Proteome of the epithelial cell fraction isolated from mouse jejunum (1 to 453 of 3626)

Epithelial cells were released from the distal jejunum of adult male C57BL/6J mice, from germ-free and specific-pathogen-free colonies, during the preparation of intestinal organoid cultures. This epithelium-enriched fraction was analysed by label-free SWATH mass spectrometry. It is enriched for, not purely made of, epithelial cells.

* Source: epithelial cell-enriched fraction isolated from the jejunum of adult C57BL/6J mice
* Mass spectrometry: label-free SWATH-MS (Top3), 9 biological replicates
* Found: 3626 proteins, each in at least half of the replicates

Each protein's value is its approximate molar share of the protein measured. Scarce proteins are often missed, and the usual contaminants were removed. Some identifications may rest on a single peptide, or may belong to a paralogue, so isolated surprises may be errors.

Krt8 (Keratin, type II cytoskeletal 8): 3.2%; Krt19 (Keratin, type I cytoskeletal 19): 2.4%; H4c1 (Histone H4): 1.9%; Fabp6 (Gastrotropin): 1.1%; Atp5f1a (ATP synthase F(1) complex subunit alpha, mitochondrial): 1.1%; Atp5f1b (ATP synthase F(1) complex catalytic subunit beta, mitochondrial): 0.96%; Slc25a5 (ADP/ATP translocase 2): 0.84%; Mdh2 (Malate dehydrogenase, mitochondrial): 0.78%; Aldh1b1 (Aldehyde dehydrogenase X, mitochondrial): 0.75%; Anpep (Aminopeptidase N): 0.68%; Krt20 (Keratin, type I cytoskeletal 20): 0.66%; Oat (Ornithine aminotransferase, mitochondrial): 0.63%; Agr2 (Anterior gradient protein 2 homolog): 0.58%; Vil1 (Villin-1): 0.57%; Atp1a1 (Sodium/potassium-transporting ATPase subunit alpha-1): 0.5%; Defa20 (Alpha-defensin 20): 0.49%; Maoa (Amine oxidase [flavin-containing] A): 0.45%; Naaladl1 (Aminopeptidase NAALADL1): 0.45%; P4hb (Protein disulfide-isomerase): 0.44%; Hadh (Hydroxyacyl-coenzyme A dehydrogenase, mitochondrial): 0.43%; Lgals2 (Galectin-2): 0.42%; Hsp90b1 (Endoplasmin): 0.4%; Hspa5 (Endoplasmic reticulum chaperone BiP): 0.39%; H1-5 (Histone H1.5): 0.39%.
Mtco2 (Cytochrome c oxidase subunit 2): 0.39%; Calr (Calreticulin): 0.38%; Pdia3 (Protein disulfide-isomerase A3): 0.36%; Atp1b1 (Sodium/potassium-transporting ATPase subunit beta-1): 0.36%; Hspe1 (10 kDa heat shock protein, mitochondrial): 0.35%; H1-4 (Histone H1.4): 0.32%; Prdx1 (Peroxiredoxin-1): 0.32%; Ces2e (Pyrethroid hydrolase Ces2e): 0.32%; Ckmt1 (Creatine kinase U-type, mitochondrial): 0.31%; Enpep (Glutamyl aminopeptidase): 0.3%; Slc25a3 (Solute carrier family 25 member 3): 0.3%; Cs (Citrate synthase, mitochondrial): 0.3%; Nherf1 (Na(+)/H(+) exchange regulatory cofactor NHE-RF1): 0.3%; Ccdc25 (Coiled-coil domain-containing protein 25): 0.29%; Slc25a4 (ADP/ATP translocase 1): 0.28%; Lgals4 (Galectin-4): 0.28%; Cox6b1 (Cytochrome c oxidase subunit 6B1): 0.28%; Cdh17 (Cadherin-17): 0.28%; Cox4i1 (Cytochrome c oxidase subunit 4 isoform 1, mitochondrial): 0.28%; Anxa2 (Annexin A2): 0.28%; Pls1 (Plastin-1): 0.28%; Vdac2 (Non-selective voltage-gated ion channel VDAC2): 0.27%; Cps1 (Carbamoyl-phosphate synthase [ammonia], mitochondrial): 0.26%; Mttp (Microsomal triglyceride transfer protein large subunit): 0.26%.
Hnrnpa2b1 (Heterogeneous nuclear ribonucleoproteins A2/B1): 0.26%; Zg16 (Zymogen granule membrane protein 16): 0.26%; Apoa1 (Apolipoprotein A-I): 0.26%; Hspd1 (60 kDa heat shock protein, mitochondrial): 0.24%; Cndp2 (Cytosolic non-specific dipeptidase): 0.23%; Krt18 (Keratin, type I cytoskeletal 18): 0.23%; Psap (Prosaposin): 0.22%; Uqcrc1 (Cytochrome b-c1 complex subunit 1, mitochondrial): 0.22%; Atp5po (ATP synthase peripheral stalk subunit OSCP, mitochondrial): 0.22%; Hba (Hemoglobin subunit alpha): 0.22%; Otc (Ornithine transcarbamylase, mitochondrial): 0.21%; Glud1 (Glutamate dehydrogenase 1, mitochondrial): 0.21%; Myh7b (Myosin-7B): 0.21%; Acsl5 (Long-chain-fatty-acid--CoA ligase 5): 0.21%; Myl6 (Myosin light polypeptide 6): 0.21%; Myo1a (Unconventional myosin-Ia): 0.21%; Ppia (Peptidyl-prolyl cis-trans isomerase A): 0.2%; Epcam (Epithelial cell adhesion molecule): 0.19%; Fabp2 (Fatty acid-binding protein, intestinal): 0.19%; Scp2 (Sterol carrier protein 2): 0.19%; Ldha (L-lactate dehydrogenase A chain): 0.19%; Cox5b (Cytochrome c oxidase subunit 5B, mitochondrial): 0.19%; Gapdh (Glyceraldehyde-3-phosphate dehydrogenase): 0.19%; Aco2 (Aconitate hydratase, mitochondrial): 0.18%.
Cox5a (Cytochrome c oxidase subunit 5A, mitochondrial): 0.18%; Ppib (Peptidyl-prolyl cis-trans isomerase B): 0.17%; Tkt (Transketolase): 0.17%; Ezr (Ezrin): 0.17%; Hspa9 (Stress-70 protein, mitochondrial): 0.17%; Ndufa4 (Cytochrome c oxidase subunit NDUFA4): 0.17%; Etfb (Electron transfer flavoprotein subunit beta): 0.17%; Hspa8 (Heat shock cognate 71 kDa protein): 0.17%; Aldh2 (Aldehyde dehydrogenase, mitochondrial): 0.16%; Eef1a1 (Elongation factor 1-alpha 1): 0.16%; Vdac1 (Non-selective voltage-gated ion channel VDAC1): 0.16%; Atp5mf (ATP synthase F(0) complex subunit f, mitochondrial): 0.16%; Hnrnpk (Heterogeneous nuclear ribonucleoprotein K): 0.16%; Uqcrfs1 (Cytochrome b-c1 complex subunit Rieske, mitochondrial): 0.16%; Lmnb2 (Lamin-B2): 0.16%; Atp5f1d (ATP synthase F(1) complex subunit delta, mitochondrial): 0.16%; Pfn1 (Profilin-1): 0.16%; Atp5f1c (ATP synthase F(1) complex subunit gamma, mitochondrial): 0.15%; Cox6c (Cytochrome c oxidase subunit 6C): 0.15%; Hnrnpu (Heterogeneous nuclear ribonucleoprotein U): 0.15%; Tufm (Elongation factor Tu, mitochondrial): 0.15%; Dock7 (Dedicator of cytokinesis protein 7): 0.15%; Slc3a2 (Amino acid transporter heavy chain SLC3A2): 0.15%; Lrrc59 (Leucine-rich repeat-containing protein 59): 0.15%.
Mdh1 (Malate dehydrogenase, cytoplasmic): 0.15%; Suox (Sulfite oxidase, mitochondrial): 0.15%; Txn (Thioredoxin): 0.15%; Hnrnpc (Heterogeneous nuclear ribonucleoproteins C1/C2): 0.15%; Myl6b (Myosin light chain 6B): 0.15%; Atp5me (ATP synthase F(0) complex subunit e, mitochondrial): 0.15%; Prep (Prolyl endopeptidase): 0.14%; Hsp90ab1 (Heat shock protein HSP 90-beta): 0.14%; Phb1 (Prohibitin 1): 0.14%; Pdia6 (Protein disulfide-isomerase A6): 0.14%; Hadhb (Trifunctional enzyme subunit beta, mitochondrial): 0.14%; Atp5pd (ATP synthase peripheral stalk subunit d, mitochondrial): 0.14%; Canx (Calnexin): 0.14%; Ak2 (Adenylate kinase 2, mitochondrial): 0.14%; Lmna (Prelamin-A/C): 0.14%; Mvp (Major vault protein): 0.14%; Krt7 (Keratin, type II cytoskeletal 7): 0.14%; Aldob (Fructose-bisphosphate aldolase B): 0.14%; Prdx5 (Peroxiredoxin-5, mitochondrial): 0.14%; Dlst (Dihydrolipoyllysine-residue succinyltransferase component of 2-oxoglutarate dehydrogenase complex, mitochondrial): 0.13%; Dld (Dihydrolipoyl dehydrogenase, mitochondrial): 0.13%; Ddost (Dolichyl-diphosphooligosaccharide--protein glycosyltransferase 48 kDa subunit): 0.13%; Cyb5a (Cytochrome b5): 0.13%; Hsd17b4 (Peroxisomal multifunctional enzyme type 2): 0.13%.
Ywhaz (14-3-3 protein zeta/delta): 0.13%; Me2 (NAD-dependent malic enzyme, mitochondrial): 0.13%; Ogdh (2-oxoglutarate dehydrogenase complex component E1): 0.13%; Myl12b (Myosin regulatory light chain 12B): 0.13%; Rplp2 (Large ribosomal subunit protein P2): 0.13%; Cox7a2 (Cytochrome c oxidase subunit 7A2, mitochondrial): 0.13%; Actbl2 (Beta-actin-like protein 2): 0.13%; Hnrnpa3 (Heterogeneous nuclear ribonucleoprotein A3): 0.12%; Rpl13 (Large ribosomal subunit protein eL13): 0.12%; Sdhb (Succinate dehydrogenase [ubiquinone] iron-sulfur subunit, mitochondrial): 0.12%; Sdha (Succinate dehydrogenase [ubiquinone] flavoprotein subunit, mitochondrial): 0.12%; Chdh (Choline dehydrogenase, mitochondrial): 0.12%; Pkm (Pyruvate kinase PKM): 0.12%; Rpn1 (Dolichyl-diphosphooligosaccharide--protein glycosyltransferase subunit 1): 0.12%; Atp5pb (ATP synthase peripheral stalk subunit b, mitochondrial): 0.12%; Uqcrc2 (Cytochrome b-c1 complex subunit 2, mitochondrial): 0.12%; Misp (Mitotic interactor and substrate of PLK1): 0.12%; Mep1b (Meprin A subunit beta): 0.12%; Ndufs1 (NADH-ubiquinone oxidoreductase 75 kDa subunit, mitochondrial): 0.12%; Serpinb1a (Leukocyte elastase inhibitor A): 0.12%; Rps25 (Small ribosomal subunit protein eS25): 0.12%; Acadm (Medium-chain specific acyl-CoA dehydrogenase, mitochondrial): 0.12%; Rpl6 (Large ribosomal subunit protein eL6): 0.12%; Anxa4 (Annexin A4): 0.12%.
Suclg1 (Succinate--CoA ligase [ADP/GDP-forming] subunit alpha, mitochondrial): 0.12%; Dpep1 (Dipeptidase 1): 0.12%; Atp5pf (ATP synthase peripheral stalk subunit F6, mitochondrial): 0.11%; Clca1 (Calcium-activated chloride channel regulator 1): 0.11%; Lmnb1 (Lamin-B1): 0.11%; Ganab (Neutral alpha-glucosidase AB): 0.11%; Etfa (Electron transfer flavoprotein subunit alpha, mitochondrial): 0.11%; Myh9 (Myosin-9): 0.11%; Idh3a (Isocitrate dehydrogenase [NAD] subunit alpha, mitochondrial): 0.11%; Ilf3 (Interleukin enhancer-binding factor 3): 0.11%; Rpl27a (Large ribosomal subunit protein uL15): 0.11%; Aldh9a1 (4-trimethylaminobutyraldehyde dehydrogenase): 0.11%; Myh14 (Myosin-14): 0.11%; Decr1 (2,4-dienoyl-CoA reductase [(3E)-enoyl-CoA-producing], mitochondrial): 0.11%; Rpsa (Small ribosomal subunit protein uS2): 0.11%; Mtch2 (Mitochondrial carrier homolog 2): 0.11%; H1-0 (Histone H1.0): 0.11%; Rpl27 (Large ribosomal subunit protein eL27): 0.11%; Pfkl (ATP-dependent 6-phosphofructokinase, liver type): 0.11%; Cltc (Clathrin heavy chain 1): 0.11%; Rpl8 (Large ribosomal subunit protein uL2): 0.11%; Hadha (Trifunctional enzyme subunit alpha, mitochondrial): 0.1%; Rpl14 (Large ribosomal subunit protein eL14): 0.1%; Rpl34 (Large ribosomal subunit protein eL34): 0.1%.
Rps16 (Small ribosomal subunit protein uS9): 0.1%; Acaa2 (3-ketoacyl-CoA thiolase, mitochondrial): 0.1%; Bdh1 (D-beta-hydroxybutyrate dehydrogenase, mitochondrial): 0.1%; Muc2 (Mucin-2): 0.1%; Echs1 (Enoyl-CoA hydratase, mitochondrial): 0.099%; Uqcrb (Cytochrome b-c1 complex subunit 7): 0.098%; S100a10 (Protein S100-A10): 0.098%; Tspan8 (Tetraspanin-8): 0.097%; Hnrnpm (Heterogeneous nuclear ribonucleoprotein M): 0.097%; Slc5a1 (Sodium/glucose cotransporter 1): 0.097%; Rplp1 (Large ribosomal subunit protein P1): 0.096%; Mtarc2 (Mitochondrial amidoxime reducing component 2): 0.096%; Rpl26 (Large ribosomal subunit protein uL24): 0.095%; Ctnnb1 (Catenin beta-1): 0.095%; Rps6 (Small ribosomal subunit protein eS6): 0.095%; Eef2 (Elongation factor 2): 0.095%; Cir1 (Corepressor interacting with RBPJ 1): 0.095%; Rpl4 (Large ribosomal subunit protein uL4): 0.095%; Fh (Fumarate hydratase, mitochondrial): 0.095%; Clca4a (Calcium-activated chloride channel regulator 4A): 0.094%; Ces2c (Acylcarnitine hydrolase): 0.093%; Aoc1 (Diamine oxidase [copper-containing]): 0.093%; Pdia4 (Protein disulfide-isomerase A4): 0.092%; Cyb5b (Cytochrome b5 type B): 0.092%.
Arg2 (Arginase-2, mitochondrial): 0.092%; Xpnpep2 (Xaa-Pro aminopeptidase 2): 0.091%; Vapa (Vesicle-associated membrane protein-associated protein A): 0.09%; Ak3 (GTP:AMP phosphotransferase AK3, mitochondrial): 0.09%; Rps3a (Small ribosomal subunit protein eS1): 0.089%; Rpl31 (Large ribosomal subunit protein eL31): 0.089%; Muc13 (Mucin-13): 0.089%; Sqor (Sulfide:quinone oxidoreductase, mitochondrial): 0.089%; Myo1d (Unconventional myosin-Id): 0.088%; Sucla2 (Succinate--CoA ligase [ADP-forming] subunit beta, mitochondrial): 0.087%; Ndufs3 (NADH dehydrogenase [ubiquinone] iron-sulfur protein 3, mitochondrial): 0.087%; Arpc4 (Actin-related protein 2/3 complex subunit 4): 0.087%; Hbb-b1 (Hemoglobin subunit beta-1): 0.087%; Actn4 (Alpha-actinin-4): 0.087%; Plec (Plectin): 0.086%; Nucb1 (Nucleobindin-1): 0.085%; Sptan1 (Spectrin alpha chain, non-erythrocytic 1): 0.085%; Srsf3 (Serine/arginine-rich splicing factor 3): 0.085%; Slc6a19 (Sodium-dependent neutral amino acid transporter B(0)AT1): 0.084%; Ace2 (Angiotensin-converting enzyme 2): 0.084%; Rps3 (Small ribosomal subunit protein uS3): 0.084%; Cat (Catalase): 0.084%; Plb1 (Phospholipase B1, membrane-associated): 0.083%; Rps9 (Small ribosomal subunit protein uS4): 0.083%.
Phb2 (Prohibitin-2): 0.083%; Aldh18a1 (Delta-1-pyrroline-5-carboxylate synthase): 0.083%; Cox7c (Cytochrome c oxidase subunit 7C, mitochondrial): 0.082%; Lap3 (Cytosol aminopeptidase): 0.082%; Ctnnd1 (Catenin delta-1): 0.081%; Pkp3 (Plakophilin-3): 0.081%; H1-1 (Histone H1.1): 0.081%; Rpl10a (Large ribosomal subunit protein uL1): 0.081%; Pdha1 (Pyruvate dehydrogenase E1 component subunit alpha, somatic form, mitochondrial): 0.081%; Ctnna1 (Catenin alpha-1): 0.08%; Tpi1 (Triosephosphate isomerase): 0.08%; Gsto1 (Glutathione S-transferase omega-1): 0.08%; Eci1 (Enoyl-CoA delta isomerase 1, mitochondrial): 0.08%; Gna11 (Guanine nucleotide-binding protein subunit alpha-11): 0.079%; Olfml2b (Olfactomedin-like protein 2B): 0.079%; Abcb1a (ATP-dependent translocase ABCB1): 0.079%; Hnrnpa1 (Heterogeneous nuclear ribonucleoprotein A1): 0.079%; Dpp4 (Dipeptidyl peptidase 4): 0.079%; Eppk1 (Epiplakin): 0.078%; Rplp0 (Large ribosomal subunit protein uL10): 0.078%; Mocs3 (Adenylyltransferase and sulfurtransferase MOCS3): 0.078%; Rps18 (Small ribosomal subunit protein uS13): 0.078%; Acads (Short-chain specific acyl-CoA dehydrogenase, mitochondrial): 0.077%; Slc27a4 (Long-chain fatty acid transport protein 4): 0.077%.
Srsf1 (Serine/arginine-rich splicing factor 1): 0.077%; Hkdc1 (Hexokinase HKDC1): 0.076%; Ctsb (Cathepsin B): 0.076%; Rrbp1 (Ribosome-binding protein 1): 0.076%; Rack1 (Small ribosomal subunit protein RACK1): 0.075%; Vcp (Transitional endoplasmic reticulum ATPase): 0.075%; Rpl5 (Large ribosomal subunit protein uL18): 0.075%; Actr2 (Actin-related protein 2): 0.075%; Slc25a24 (Mitochondrial adenyl nucleotide antiporter SLC25A24): 0.074%; Pcbp1 (Poly(rC)-binding protein 1): 0.074%; Anxa13 (Annexin A13): 0.073%; Idh2 (Isocitrate dehydrogenase [NADP], mitochondrial): 0.073%; Acat1 (Acetyl-CoA acetyltransferase, mitochondrial): 0.073%; Acox1 (Peroxisomal acyl-coenzyme A oxidase 1): 0.073%; Crip1 (Cysteine-rich protein 1): 0.073%; Gpa33 (Cell surface A33 antigen): 0.073%; Fmo5 (Flavin-containing monooxygenase 5): 0.072%; Rpl18 (Large ribosomal subunit protein eL18): 0.072%; Acaa1a (3-ketoacyl-CoA thiolase A, peroxisomal): 0.072%; Uqcrh (Cytochrome b-c1 complex subunit 6, mitochondrial): 0.072%; Hnrnpab (Heterogeneous nuclear ribonucleoprotein A/B): 0.072%; Wdr1 (WD repeat-containing protein 1): 0.072%; Rpl23a (Large ribosomal subunit protein uL23): 0.072%; Ssr1 (Translocon-associated protein subunit alpha): 0.072%.
Uqcr10 (Cytochrome b-c1 complex subunit 9): 0.072%; Rps4x (Small ribosomal subunit protein eS4): 0.071%; Ndufv2 (NADH dehydrogenase [ubiquinone] flavoprotein 2, mitochondrial): 0.071%; Got2 (Aspartate aminotransferase, mitochondrial): 0.071%; Sfpq (Splicing factor, proline- and glutamine-rich): 0.071%; Rpn2 (Dolichyl-diphosphooligosaccharide--protein glycosyltransferase subunit 2): 0.071%; Rps2 (Small ribosomal subunit protein uS5): 0.071%; Hnrnpl (Heterogeneous nuclear ribonucleoprotein L): 0.071%; Rps8 (Small ribosomal subunit protein eS8): 0.071%; Pklr (Pyruvate kinase PKLR): 0.07%; Ndufv1 (NADH dehydrogenase [ubiquinone] flavoprotein 1, mitochondrial): 0.07%; Prdx3 (Thioredoxin-dependent peroxide reductase, mitochondrial): 0.07%; Rpl12 (Large ribosomal subunit protein uL11): 0.07%; Ugdh (UDP-glucose 6-dehydrogenase): 0.07%; Ces2a (Pyrethroid hydrolase Ces2a): 0.07%; Prex1 (Phosphatidylinositol 3,4,5-trisphosphate-dependent Rac exchanger 1 protein): 0.07%; Rnh1 (Ribonuclease inhibitor): 0.069%; Rpl30 (Large ribosomal subunit protein eL30): 0.069%; Sod1 (Superoxide dismutase [Cu-Zn]): 0.069%; Mtatp8 (ATP synthase F(0) complex subunit 8): 0.068%; Tagln2 (Transgelin-2): 0.068%; Arpc3 (Actin-related protein 2/3 complex subunit 3): 0.068%; Uqcrq (Cytochrome b-c1 complex subunit 8): 0.068%; Rpl7a (Large ribosomal subunit protein eL8): 0.068%.
Rps26 (Small ribosomal subunit protein eS26): 0.068%; Gnb1 (Guanine nucleotide-binding protein G(I)/G(S)/G(T) subunit beta-1): 0.067%; Gpd1 (Glycerol-3-phosphate dehydrogenase [NAD(+)], cytoplasmic): 0.067%; Gdpd1 (Lysophospholipase D GDPD1): 0.067%; Taldo1 (Transaldolase): 0.067%; Surf4 (Surfeit locus protein 4): 0.067%; Rps28 (Small ribosomal subunit protein eS28): 0.066%; Ehhadh (Peroxisomal bifunctional enzyme): 0.066%; Rpl11 (Large ribosomal subunit protein uL5): 0.065%; Aldoa (Fructose-bisphosphate aldolase A): 0.065%; Tcp1 (T-complex protein 1 subunit alpha): 0.065%; Fau (Ubiquitin-like FUBI-ribosomal protein eS30 fusion protein): 0.065%; Slc15a1 (Solute carrier family 15 member 1): 0.065%; Rpl35a (Large ribosomal subunit protein eL33): 0.064%; Cyp3a13 (Cytochrome P450 3A13): 0.064%; Mgst3 (Glutathione S-transferase 3, mitochondrial): 0.064%; Rpl23 (Large ribosomal subunit protein uL14): 0.064%; Flnb (Filamin-B): 0.064%; Sptbn1 (Spectrin beta chain, non-erythrocytic 1): 0.064%; Ugt1a7 (UDP-glucuronosyltransferase 1A7): 0.064%; Idh1 (Isocitrate dehydrogenase [NADP] cytoplasmic): 0.064%; Macroh2a1 (Core histone macro-H2A.1): 0.063%; Mpp1 (55 kDa erythrocyte membrane protein): 0.063%; Gpd2 (Glycerol-3-phosphate dehydrogenase, mitochondrial): 0.063%.
Cttn (Src substrate cortactin): 0.063%; Mep1a (Meprin A subunit alpha): 0.063%; Rpl24 (Large ribosomal subunit protein eL24): 0.063%; Pabpc1 (Polyadenylate-binding protein 1): 0.063%; Cyb5r3 (NADH-cytochrome b5 reductase 3): 0.062%; Dstn (Destrin): 0.062%; Cldn3 (Claudin-3): 0.062%; Capzb (F-actin-capping protein subunit beta): 0.062%; Pepd (Xaa-Pro dipeptidase): 0.062%; Cycs (Cytochrome c, somatic): 0.062%; Nono (Non-POU domain-containing octamer-binding protein): 0.062%; Ran (GTP-binding nuclear protein Ran): 0.061%; Pdhb (Pyruvate dehydrogenase E1 component subunit beta, mitochondrial): 0.061%; Suclg2 (Succinate--CoA ligase [GDP-forming] subunit beta, mitochondrial): 0.061%; Xpnpep1 (Xaa-Pro aminopeptidase 1): 0.061%; Vdac3 (Non-selective voltage-gated ion channel VDAC3): 0.06%; Immt (MICOS complex subunit Mic60): 0.06%; Dsp (Desmoplakin): 0.06%; Actr3 (Actin-related protein 3): 0.06%; Anxa5 (Annexin A5): 0.06%; Bsg (Basigin): 0.06%; Lima1 (LIM domain and actin-binding protein 1): 0.059%; Prdx6 (Peroxiredoxin-6): 0.059%; Rps19 (Small ribosomal subunit protein eS19): 0.059%.
Lman2 (Vesicular integral-membrane protein VIP36): 0.059%; Rpl13a (Large ribosomal subunit protein uL13): 0.059%; Abcd3 (ATP-binding cassette sub-family D member 3): 0.059%; Cdh1 (Cadherin-1): 0.059%; Eif4a3 (Eukaryotic initiation factor 4A-III): 0.059%; Slc51b (Organic solute transporter subunit beta): 0.059%; Rps7 (Small ribosomal subunit protein eS7): 0.059%; Stt3a (Dolichyl-diphosphooligosaccharide--protein glycosyltransferase subunit STT3A): 0.058%; Scin (Scinderin): 0.058%; Ddx5 (Probable ATP-dependent RNA helicase DDX5): 0.058%; Gng12 (Guanine nucleotide-binding protein G(I)/G(S)/G(O) subunit gamma-12): 0.058%; Rpl7 (Large ribosomal subunit protein uL30): 0.058%; Plcb3 (1-phosphatidylinositol 4,5-bisphosphate phosphodiesterase beta-3): 0.057%; Eef1d (Elongation factor 1-delta): 0.057%; Rps14 (Small ribosomal subunit protein uS11): 0.057%; Hyou1 (Hypoxia up-regulated protein 1): 0.057%; Ptbp1 (Polypyrimidine tract-binding protein 1): 0.056%; Gsr (Glutathione reductase, mitochondrial): 0.056%; Prkcsh (Glucosidase 2 subunit beta): 0.056%; Serpinb6 (Serpin B6): 0.056%; Defa29 (Alpha-defensin 29): 0.056%; Cyc1 (Cytochrome c1, heme protein, mitochondrial): 0.055%; Hnrnpf (Heterogeneous nuclear ribonucleoprotein F): 0.055%; Ndufb4 (NADH dehydrogenase [ubiquinone] 1 beta subcomplex subunit 4): 0.055%.
Rpl22 (Large ribosomal subunit protein eL22): 0.055%; Rpl21 (Large ribosomal subunit protein eL21): 0.055%; Pgrmc1 (Membrane-associated progesterone receptor component 1): 0.055%; Coro2a (Coronin-2A): 0.055%; Eno1 (Alpha-enolase): 0.054%; Tpm3 (Tropomyosin alpha-3 chain): 0.054%; Dad1 (Dolichyl-diphosphooligosaccharide--protein glycosyltransferase subunit DAD1): 0.054%; Rps15a (Small ribosomal subunit protein uS8): 0.053%; Rpl17 (Large ribosomal subunit protein uL22): 0.053%; Shmt1 (Serine hydroxymethyltransferase, cytosolic): 0.053%; Rab7a (Ras-related protein Rab-7a): 0.053%; Cyp51a1 (Lanosterol 14-alpha demethylase): 0.053%; Cfl1 (Cofilin-1): 0.053%; Pgd (6-phosphogluconate dehydrogenase, decarboxylating): 0.053%; Mgst1 (Microsomal glutathione S-transferase 1): 0.053%; B4galnt2 (Beta-1,4 N-acetylgalactosaminyltransferase 2): 0.053%; Erp44 (Endoplasmic reticulum resident protein 44): 0.053%; Capza2 (F-actin-capping protein subunit alpha-2): 0.053%; Rpl15 (Large ribosomal subunit protein eL15): 0.053%; Acta1 (Actin, alpha skeletal muscle): 0.053%; Eef1b (Elongation factor 1-beta): 0.053%; B2m (Beta-2-microglobulin): 0.053%; Gsn (Gelsolin): 0.052%; Srsf7 (Serine/arginine-rich splicing factor 7): 0.052%.
Lpcat3 (Lysophospholipid acyltransferase 5): 0.052%; Rps21 (Small ribosomal subunit protein eS21): 0.052%; Acadvl (Very long-chain specific acyl-CoA dehydrogenase, mitochondrial): 0.052%; Hsd17b11 (Estradiol 17-beta-dehydrogenase 11): 0.052%; Ncl (Nucleolin): 0.051%; Arpc5 (Actin-related protein 2/3 complex subunit 5): 0.051%; Cpt2 (Carnitine O-palmitoyltransferase 2, mitochondrial): 0.051%; Mcu (Calcium uniporter protein, mitochondrial): 0.051%; Gnb2 (Guanine nucleotide-binding protein G(I)/G(S)/G(T) subunit beta-2): 0.051%; Rps10 (Small ribosomal subunit protein eS10): 0.051%; Ndufb10 (NADH dehydrogenase [ubiquinone] 1 beta subcomplex subunit 10): 0.05%; Hexb (Beta-hexosaminidase subunit beta): 0.05%; Jup (Junction plakoglobin): 0.05%; Pycard (Apoptosis-associated speck-like protein containing a CARD): 0.05%; Letm1 (Mitochondrial proton/calcium exchanger protein): 0.05%; Sacm1l (Phosphatidylinositol-3-phosphatase SAC1): 0.05%; Dhrs4 (Dehydrogenase/reductase SDR family member 4): 0.05%; Clta (Clathrin light chain A): 0.05%; Erap1 (Endoplasmic reticulum aminopeptidase 1): 0.05%; Banf1 (Barrier-to-autointegration factor): 0.05%; Ndufa12 (NADH dehydrogenase [ubiquinone] 1 alpha subcomplex subunit 12): 0.049%; Uba1 (Ubiquitin-like modifier-activating enzyme 1): 0.049%; Fbp2 (Fructose-1,6-bisphosphatase isozyme 2): 0.049%; Hdhd3 (Haloacid dehalogenase-like hydrolase domain-containing protein 3): 0.049%.
Arpc2 (Actin-related protein 2/3 complex subunit 2): 0.049%; Rps12 (Small ribosomal subunit protein eS12): 0.049%; Sec22b (Vesicle-trafficking protein SEC22b): 0.049%; Apob (Apolipoprotein B-100): 0.049%; Psma4 (Proteasome subunit alpha type-4): 0.049%; Ahcy (Adenosylhomocysteinase): 0.048%; Iap (Intestinal-type alkaline phosphatase): 0.048%; Hnrnpd (Heterogeneous nuclear ribonucleoprotein D0): 0.048%; Snrpd3 (Small nuclear ribonucleoprotein Sm D3): 0.048%; Pdlim1 (PDZ and LIM domain protein 1): 0.048%; Mrpl12 (Large ribosomal subunit protein bL12m): 0.048%; Fkbp2 (Peptidyl-prolyl cis-trans isomerase FKBP2): 0.047%; Gdi2 (Rab GDP dissociation inhibitor beta): 0.047%; Eif4a1 (Eukaryotic initiation factor 4A-I): 0.047%; Efhd2 (EF-hand domain-containing protein D2): 0.047%; Msn (Moesin): 0.047%; Sord (Sorbitol dehydrogenase): 0.047%; Por (NADPH--cytochrome P450 reductase): 0.047%; Dhx9 (ATP-dependent RNA helicase A): 0.047%; Rpl36 (Large ribosomal subunit protein eL36): 0.047%; Rab1a (Ras-related protein Rab-1A): 0.047%; Idh3g (Isocitrate dehydrogenase [NAD] subunit gamma 1, mitochondrial): 0.047%; Gmds (GDP-mannose 4,6 dehydratase): 0.047%; Lbr (Delta(14)-sterol reductase LBR): 0.046%.
Mogat2 (2-acylglycerol O-acyltransferase 2): 0.046%; Eps8l3 (Epidermal growth factor receptor kinase substrate 8-like protein 3): 0.046%; Ndufb8 (NADH dehydrogenase [ubiquinone] 1 beta subcomplex subunit 8, mitochondrial): 0.046%; Otud4 (OTU domain-containing protein 4): 0.046%; Sfxn1 (Sideroflexin-1): 0.046%; Rps20 (Small ribosomal subunit protein uS10): 0.046%; Rpl35 (Large ribosomal subunit protein uL29): 0.046%; Vamp3 (Vesicle-associated membrane protein 3): 0.046%; Slc25a11 (Mitochondrial 2-oxoglutarate/malate carrier protein): 0.046%; Psmd4 (26S proteasome non-ATPase regulatory subunit 4): 0.046%; Rps23 (Small ribosomal subunit protein uS12): 0.045%; Akr1a1 (Aldo-keto reductase family 1 member A1): 0.045%; Tm9sf2 (Transmembrane 9 superfamily member 2): 0.045%; Elavl1 (ELAV-like protein 1): 0.045%; Slc34a2 (Sodium-dependent phosphate transport protein 2B): 0.045%; Rpl3 (Large ribosomal subunit protein uL3): 0.045%; Ssr4 (Translocon-associated protein subunit delta): 0.045%; Rpl19 (Large ribosomal subunit protein eL19): 0.045%; Ndufs2 (NADH dehydrogenase [ubiquinone] iron-sulfur protein 2, mitochondrial): 0.045%; Cltb (Clathrin light chain B): 0.044%; Mpst (3-mercaptopyruvate sulfurtransferase): 0.044%.

The list is led by intestinal epithelial keratins (8, 19, 20) and by brush-border and absorptive proteins such as aminopeptidase N, glutamyl aminopeptidase, villin, plastin-1, cadherin-17 and microsomal triglyceride transfer protein. Mitochondrial proteins, including ATP synthase subunits and ADP/ATP translocases, are abundant, as expected of metabolically active enterocytes. Alpha-defensin 20 and anterior gradient protein 2 point to Paneth and goblet cells.